Danio rerio rps4x (Small ribosomal subunit protein eS4)

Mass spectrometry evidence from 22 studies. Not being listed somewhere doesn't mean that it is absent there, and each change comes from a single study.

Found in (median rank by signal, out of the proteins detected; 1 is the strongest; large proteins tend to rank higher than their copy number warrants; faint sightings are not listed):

PAC2 cells; no. 120 of 6400 (1 study)
endothelial cells; no. 71 of 2000 (1 study)
larval trunk; no. 120 of 5700 (1 study)
liver; no. 99 of 3000 (2 studies, 53 to 140)
embryo; no. 96 of 2700 (4 studies, 45 to 250)
gut; no. 48 of 480 (1 study)
larva; no. 90 of 1300 (3 studies, 90 to 110)
brain; no. 140 of 800 (1 study)
retina; no. 200 of 1300 (1 study)
testis; no. 190 of 1100 (1 study)
gastrointestinal tract; no. 270 of 1700 (1 study)
sperm; no. 470 of 4700 (1 study)
atrium; no. 520 of 5300 (1 study)
ventricle; no. 590 of 5000 (1 study)
eye; no. 480 of 1700 (2 studies, 300 to 670)
heart; no. 480 of 1200 (1 study)

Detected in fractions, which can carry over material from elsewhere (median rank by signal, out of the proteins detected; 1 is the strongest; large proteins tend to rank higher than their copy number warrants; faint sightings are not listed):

lens, cortex; no. 110 of 1600 (1 study)
lens, nucleus; no. 200 of 1500 (1 study)